Title: Canis lupus ENO3 (Enolase 3)

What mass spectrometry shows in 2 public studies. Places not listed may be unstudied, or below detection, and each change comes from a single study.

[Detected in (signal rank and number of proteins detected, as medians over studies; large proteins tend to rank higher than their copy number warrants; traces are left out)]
endothelial colony-forming cells — rank 89 of 7200 (1 study)

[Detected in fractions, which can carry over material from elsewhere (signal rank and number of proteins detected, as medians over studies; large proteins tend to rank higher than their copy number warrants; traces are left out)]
proximal colon, mucus — rank 160 of 3200 (1 study)
ileum, mucus — rank 200 of 3100 (1 study)
distal colon, mucus — rank 220 of 3600 (1 study)
jejunum, mucus — rank 280 of 3500 (1 study)
duodenum, mucus — rank 280 of 3300 (1 study)
cecum, mucus — rank 290 of 2700 (1 study)